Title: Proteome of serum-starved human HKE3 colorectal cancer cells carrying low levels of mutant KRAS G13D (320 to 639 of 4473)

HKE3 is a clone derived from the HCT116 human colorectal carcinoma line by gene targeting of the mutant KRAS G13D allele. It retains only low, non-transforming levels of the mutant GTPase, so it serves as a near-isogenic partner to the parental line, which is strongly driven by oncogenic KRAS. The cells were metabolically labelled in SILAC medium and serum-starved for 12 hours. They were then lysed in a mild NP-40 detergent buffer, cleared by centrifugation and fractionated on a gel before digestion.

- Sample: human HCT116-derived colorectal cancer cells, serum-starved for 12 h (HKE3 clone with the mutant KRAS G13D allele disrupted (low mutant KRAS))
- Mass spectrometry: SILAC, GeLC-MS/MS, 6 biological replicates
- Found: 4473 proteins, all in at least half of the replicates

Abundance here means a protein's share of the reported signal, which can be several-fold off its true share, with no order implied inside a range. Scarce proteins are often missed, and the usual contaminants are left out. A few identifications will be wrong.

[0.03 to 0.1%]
gene,name
ABCE1,ATP-binding cassette sub-family E member 1
ABHD10,"Palmitoyl-protein thioesterase ABHD10, mitochondrial"
ACOT7,Cytosolic acyl coenzyme A thioester hydrolase
ACSL3,Fatty acid CoA ligase Acsl3
ACTA1/ACTC1/ACTG2,"Actin, alpha skeletal muscle"
ACTBL2,Beta-actin-like protein 2
AK2,"Adenylate kinase 2, mitochondrial"
AKR1A1,Aldo-keto reductase family 1 member A1
ANP32A,Acidic leucine-rich nuclear phosphoprotein 32 family member A
ANP32B,Acidic leucine-rich nuclear phosphoprotein 32 family member B
ANXA11,Annexin A11
AP1B1,AP-1 complex subunit beta-1
APEH,Acylamino-acid-releasing enzyme
APEX1,DNA repair nuclease/redox regulator APEX1
API5,Apoptosis inhibitor 5
ATP5PB,"ATP synthase peripheral stalk subunit b, mitochondrial"
ATP5PO,"ATP synthase peripheral stalk subunit OSCP, mitochondrial"
BCAP31,B-cell receptor-associated protein 31
BLVRB,Flavin reductase (NADPH)
BOLA2,BolA-like protein 2
BSG,Basigin
BZW1,eIF5-mimic protein 2
CAPG,Macrophage-capping protein
CCAR2,Cell cycle and apoptosis regulator protein 2
CDC37,Hsp90 co-chaperone Cdc37
CDK1,Cyclin-dependent kinase 1
CHD4,Chromodomain-helicase-DNA-binding protein 4
CKAP5,Cytoskeleton-associated protein 5
COPB1,Coatomer subunit beta
COPB2,Coatomer subunit beta'
COPG1,Coatomer subunit gamma-1
COX4I1,"Cytochrome c oxidase subunit 4 isoform 1, mitochondrial"
CPNE3,Copine-3
CS,"Citrate synthase, mitochondrial"
CTNNB1,Catenin beta-1
CYB5R3,NADH-cytochrome b5 reductase 3
CYCS,Cytochrome c
DAD1,Dolichyl-diphosphooligosaccharide--protein glycosyltransferase subunit DAD1
DBI,Acyl-CoA-binding protein
DDOST,Dolichyl-diphosphooligosaccharide--protein glycosyltransferase 48 kDa subunit
DDX46,Probable ATP-dependent RNA helicase DDX46
DHX15,ATP-dependent RNA helicase DHX15
DHX9,ATP-dependent RNA helicase A
DNAJB1,DnaJ homolog subfamily B member 1
EEF1A2,Elongation factor 1-alpha 2
EFTUD2,116 kDa U5 small nuclear ribonucleoprotein component
EIF2S1,Eukaryotic translation initiation factor 2 subunit 1
EIF2S2,Eukaryotic translation initiation factor 2 subunit 2
EIF3E,Eukaryotic translation initiation factor 3 subunit E
EIF3F,Eukaryotic translation initiation factor 3 subunit F
EIF4B,Eukaryotic translation initiation factor 4B
EPHA2,Ephrin type-A receptor 2
ETFB,Electron transfer flavoprotein subunit beta
FAM3C,Protein FAM3C
FEN1,Flap endonuclease 1
FLNC,Filamin-C
FUBP1,Far upstream element-binding protein 1
G3BP1,Ras GTPase-activating protein-binding protein 1
GLO1,Lactoylglutathione lyase
GLOD4,Glyoxalase domain-containing protein 4
GNAI2,Guanine nucleotide-binding protein G(i) subunit alpha-2
GNB1,Guanine nucleotide-binding protein G(I)/G(S)/G(T) subunit beta-1
GSN,Gelsolin
H2AZ2/H2AZ1,Histone H2A.V
HADHA,"Trifunctional enzyme subunit alpha, mitochondrial"
HARS1,"Histidine--tRNA ligase, cytoplasmic"
HDGF,Hepatoma-derived growth factor
HDLBP,Vigilin
HINT1,Adenosine 5'-monophosphoramidase HINT1
HMGCS1,"Hydroxymethylglutaryl-CoA synthase, cytoplasmic"
HNRNPA1/HNRNPA1L2,Heterogeneous nuclear ribonucleoprotein A1
HNRNPD,Heterogeneous nuclear ribonucleoprotein D0
HNRNPH1,Heterogeneous nuclear ribonucleoprotein H
HNRNPM,Heterogeneous nuclear ribonucleoprotein M
HSD17B4,Peroxisomal multifunctional enzyme type 2
IGF2R,Cation-independent mannose-6-phosphate receptor
ITGA3,Integrin alpha-3
JUP,Junction plakoglobin
KARS1,Lysine--tRNA ligase
KTN1,Kinectin
LASP1,LIM and SH3 domain protein 1
LONP1,"Lon protease homolog, mitochondrial"
LRBA,Lipopolysaccharide-responsive and beige-like anchor protein
MAGOHB,Protein mago nashi homolog 2
MAPRE1,Microtubule-associated protein RP/EB family member 1
MAT2A,S-adenosylmethionine synthase isoform type-2
MCM3,DNA replication licensing factor MCM3
MCM5,DNA replication licensing factor MCM5
MCM6,DNA replication licensing factor MCM6
MCM7,DNA replication licensing factor MCM7
MTAP,S-methyl-5'-thioadenosine phosphorylase
MTPN,Myotrophin
MYH14,Myosin-14
MYO1C,Unconventional myosin-Ic
MYO6,Unconventional myosin-VI
NAMPT,Nicotinamide phosphoribosyltransferase
NASP,Nuclear autoantigenic sperm protein
NHERF1,Na(+)/H(+) exchange regulatory cofactor NHE-RF1
NQO1,NAD(P)H dehydrogenase [quinone] 1
NUDT5,ADP-sugar pyrophosphatase
OAT,"Ornithine aminotransferase, mitochondrial"
PAFAH1B3,Platelet-activating factor acetylhydrolase IB subunit alpha1
PCBP2,Poly(rC)-binding protein 2
PDCD5,Programmed cell death protein 5
PLS3,Plastin-3
PNP,Purine nucleoside phosphorylase
POLD4,DNA polymerase delta subunit 4
PPM1G,Protein phosphatase 1G
PPP1CA,Serine/threonine-protein phosphatase PP1-alpha catalytic subunit
PSMA2,Proteasome subunit alpha type-2
PSMA3,Proteasome subunit alpha type-3
PSMB1,Proteasome subunit beta type-1
PSMB2,Proteasome subunit beta type-2
PSMB3,Proteasome subunit beta type-3
PSMB5,Proteasome subunit beta type-5
PSMC2,26S proteasome regulatory subunit 7
PSMC4,26S proteasome regulatory subunit 6B
PSMC5,26S proteasome regulatory subunit 8
PSMD12,26S proteasome non-ATPase regulatory subunit 12
PSMD13,26S proteasome non-ATPase regulatory subunit 13
PSMD6,26S proteasome non-ATPase regulatory subunit 6
PYGB,"Glycogen phosphorylase, brain form"
QARS1,Glutamine--tRNA ligase
RAB14,Ras-related protein Rab-14
RAB1A,Ras-related protein Rab-1A
RAB2A,Ras-related protein Rab-2A
RAB5C,Ras-related protein Rab-5C
RAC1,Ras-related C3 botulinum toxin substrate 1
RAD23B,UV excision repair protein RAD23 homolog B
RBBP4,Histone-binding protein RBBP4
RCC1,Regulator of chromosome condensation
RCC2,Protein RCC2
RNH1,Ribonuclease inhibitor
RPL23,Large ribosomal subunit protein uL14
RPL30,Large ribosomal subunit protein eL30
RPS10,Small ribosomal subunit protein eS10
RPS11,Small ribosomal subunit protein uS17
RPS14,Small ribosomal subunit protein uS11
RPS18,Small ribosomal subunit protein uS13
RPS19,Small ribosomal subunit protein eS19
RPS21,Small ribosomal subunit protein eS21
RPS25,Small ribosomal subunit protein eS25
RPS3A,Small ribosomal subunit protein eS1
RPS4X,"Small ribosomal subunit protein eS4, X isoform"
RTN4,Reticulon-4
S100A11,Protein S100-A11
SEPTIN2,Septin-2
SEPTIN9,Septin-9
SERBP1,SERPINE1 mRNA-binding protein 1
SERPINB1,Leukocyte elastase inhibitor
SF3A1,Splicing factor 3A subunit 1
SF3B2,Splicing factor 3B subunit 2
SLC25A3,Solute carrier family 25 member 3
SLC25A5,ADP/ATP translocase 2
SLIRP,"SRA stem-loop-interacting RNA-binding protein, mitochondrial"
SORD,Sorbitol dehydrogenase
STOML2,"Stomatin-like protein 2, mitochondrial"
TBCA,Tubulin-specific chaperone A
TMED10,Transmembrane emp24 domain-containing protein 10
TOMM22,Mitochondrial import receptor subunit TOM22 homolog
TSN,Translin
TXNDC17,Thioredoxin domain-containing protein 17
UBAP2L,Ubiquitin-associated protein 2-like
UBE2V1,Ubiquitin-conjugating enzyme E2 variant 1
UBR4,E3 ubiquitin-protein ligase UBR4
UGGT1,UDP-glucose:glycoprotein glucosyltransferase 1
UQCRC2,"Cytochrome b-c1 complex subunit 2, mitochondrial"
USO1,General vesicular transport factor p115
USP5,Ubiquitin carboxyl-terminal hydrolase 5
VAPA,Vesicle-associated membrane protein-associated protein A
VAT1,Synaptic vesicle membrane protein VAT-1 homolog
VPS35,Vacuolar protein sorting-associated protein 35
WARS1,"Tryptophan--tRNA ligase, cytoplasmic"

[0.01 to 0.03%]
gene,description
ABHD14B,Putative protein-lysine deacylase ABHD14B
ACAT1,"Acetyl-CoA acetyltransferase, mitochondrial"
ACAT2,"Acetyl-CoA acetyltransferase, cytosolic"
AGL,Glycogen debranching enzyme
AHSA1,Activator of 90 kDa heat shock protein ATPase homolog 1
AIMP1,Aminoacyl tRNA synthase complex-interacting multifunctional protein 1
ALDH18A1,Delta-1-pyrroline-5-carboxylate synthase
ALDH9A1,4-trimethylaminobutyraldehyde dehydrogenase
ANXA4,Annexin A4
ANXA7,Annexin A7
AP3B1,AP-3 complex subunit beta-1
ARCN1,Coatomer subunit delta
ARPC2,Actin-related protein 2/3 complex subunit 2
ATP5MG,"ATP synthase F(0) complex subunit g, mitochondrial"
ATP6V1A,V-type proton ATPase catalytic subunit A
BTF3,Transcription factor BTF3
CAPN2,Calpain-2 catalytic subunit
CAPZB,F-actin-capping protein subunit beta
CARS1,"Cysteine--tRNA ligase, cytoplasmic"
CBX3,Chromobox protein homolog 3
CD9,CD9 antigen
CDC42,Cell division control protein 42 homolog
CLIC4,Chloride intracellular channel protein 4
CNDP2,Cytosolic non-specific dipeptidase
COX5B,"Cytochrome c oxidase subunit 5B, mitochondrial"
CSNK2A1,Casein kinase II subunit alpha
CTNND1,Catenin delta-1
CTTN,Src substrate cortactin
CYC1,"Cytochrome c1, heme protein, mitochondrial"
CYFIP1,Cytoplasmic FMR1-interacting protein 1
DBN1,Drebrin
DCTN1,Dynactin subunit 1
DCTN2,Dynactin subunit 2
DCXR,L-xylulose reductase
DDX3X,ATP-dependent RNA helicase DDX3X
DDX42,ATP-dependent RNA helicase DDX42
DDX5,Probable ATP-dependent RNA helicase DDX5
DIAPH1,Protein diaphanous homolog 1
DLAT,"Dihydrolipoyllysine-residue acetyltransferase component of pyruvate dehydrogenase complex, mitochondrial"
DLD,"Dihydrolipoyl dehydrogenase, mitochondrial"
DPP3,Dipeptidyl peptidase 3
DPYSL2,Dihydropyrimidinase-related protein 2
DSG2,Desmoglein-2
DSTN,Destrin
ECPAS,Proteasome adapter and scaffold protein ECM29
EIF3G,Eukaryotic translation initiation factor 3 subunit G
EIF3H,Eukaryotic translation initiation factor 3 subunit H
EIF3I,Eukaryotic translation initiation factor 3 subunit I
EIF3M,Eukaryotic translation initiation factor 3 subunit M
ELAVL1,ELAV-like protein 1
EPB41L2,Band 4.1-like protein 2
EPCAM,Epithelial cell adhesion molecule
ETF1,Eukaryotic peptide chain release factor subunit 1
FTH1,Ferritin heavy chain
GMPS,GMP synthase [glutamine-hydrolyzing]
GRHPR,Glyoxylate reductase/hydroxypyruvate reductase
GSS,Glutathione synthetase
HMGB2,High mobility group protein B2
HSD17B10,3-hydroxyacyl-CoA dehydrogenase type-2
HSD17B12,Very-long-chain 3-oxoacyl-CoA reductase
HUWE1,E3 ubiquitin-protein ligase HUWE1
IDE,Insulin-degrading enzyme
IPO7,Importin-7
ITGA6,Integrin alpha-6
KRT7,"Keratin, type II cytoskeletal 7"
LAMP1,Lysosome-associated membrane glycoprotein 1
LAP3,Cytosol aminopeptidase
LGALS3,Galectin-3
LRRC47,Leucine-rich repeat-containing protein 47
LRRFIP1,Leucine-rich repeat flightless-interacting protein 1
MACF1,"Microtubule-actin cross-linking factor 1, isoforms 1/2/3/4/5"
MCM2,DNA replication licensing factor MCM2
MCM4,DNA replication licensing factor MCM4
ME1,NADP-dependent malic enzyme
METAP2,Methionine aminopeptidase 2
MT-CO2,Cytochrome c oxidase subunit 2
MTREX,Exosome RNA helicase MTR4
MVD,Diphosphomevalonate decarboxylase
MYDGF,Myeloid-derived growth factor
MYH10,Myosin-10
NAA15,"N-alpha-acetyltransferase 15, NatA auxiliary subunit"
NAA50,N-alpha-acetyltransferase 50
NAP1L4,Nucleosome assembly protein 1-like 4
NOLC1,Nucleolar and coiled-body phosphoprotein 1
NOMO3/NOMO2,BOS complex subunit NOMO3
NSF,Vesicle-fusing ATPase
NSFL1C,NSFL1 cofactor p47
NUDT21,Cleavage and polyadenylation specificity factor subunit 5
PAK2,Serine/threonine-protein kinase PAK 2
PCBD1,Pterin-4-alpha-carbinolamine dehydratase
PDAP1,28 kDa heat- and acid-stable phosphoprotein
PGLS,6-phosphogluconolactonase
PGM1,Phosphoglucomutase-1
POR,NADPH--cytochrome P450 reductase
PPP1R7,Protein phosphatase 1 regulatory subunit 7
PPP2CB,Serine/threonine-protein phosphatase 2A catalytic subunit beta isoform
PRDX4,Peroxiredoxin-4
PREP,Prolyl endopeptidase
PRPF19,Pre-mRNA-processing factor 19
PSAP,Prosaposin
PSMD7,26S proteasome non-ATPase regulatory subunit 7
PSME2,Proteasome activator complex subunit 2
PSME3,Proteasome activator complex subunit 3
PUF60,Poly(U)-binding-splicing factor PUF60
RAP1B/RAP1BL,Ras-related protein Rap-1b
RBM8A,RNA-binding protein 8A
RBP1,Retinol-binding protein 1
RCN1,Reticulocalbin-1
RHOA,Transforming protein RhoA
RPL22,Large ribosomal subunit protein eL22
RPL4,Large ribosomal subunit protein uL4
RPLP1,Large ribosomal subunit protein P1
RPS15A,Small ribosomal subunit protein uS8
RPS2,Small ribosomal subunit protein uS5
RPS28,Small ribosomal subunit protein eS28
RPS5,Small ribosomal subunit protein uS7
RPS8,Small ribosomal subunit protein eS8
RPS9,Small ribosomal subunit protein uS4
S100A13,Protein S100-A13
SARNP,SAP domain-containing ribonucleoprotein
SEC22B,Vesicle-trafficking protein SEC22b
SEPTIN7,Septin-7
SF3A3,Splicing factor 3A subunit 3
SFXN1,Sideroflexin-1
SH3BGRL3,SH3 domain-binding glutamic acid-rich-like protein 3
SMC1A,Structural maintenance of chromosomes protein 1A
SMC3,Structural maintenance of chromosomes protein 3
SNU13,NHP2-like protein 1
SRSF3,Serine/arginine-rich splicing factor 3
STRAP,Serine-threonine kinase receptor-associated protein
SUB1,Activated RNA polymerase II transcriptional coactivator p15
SUPT6H,Transcription elongation factor SPT6
TAGLN2,Transgelin-2
TMPO,"Lamina-associated polypeptide 2, isoform alpha"
TNPO1,Transportin-1
TPD52,Tumor protein D52
TRIM25,E3 ubiquitin/ISG15 ligase TRIM25
TWF2,Twinfilin-2
TXNL1,Thioredoxin-like protein 1
TXNRD1,"Thioredoxin reductase 1, cytoplasmic"
UBE2K,Ubiquitin-conjugating enzyme E2 K
UBE2L3,Ubiquitin-conjugating enzyme E2 L3
UGDH,UDP-glucose 6-dehydrogenase
UPF1,Regulator of nonsense transcripts 1
UQCRC1,"Cytochrome b-c1 complex subunit 1, mitochondrial"
USP7,Ubiquitin carboxyl-terminal hydrolase 7
USP9X,Ubiquitin carboxyl-terminal hydrolase 9X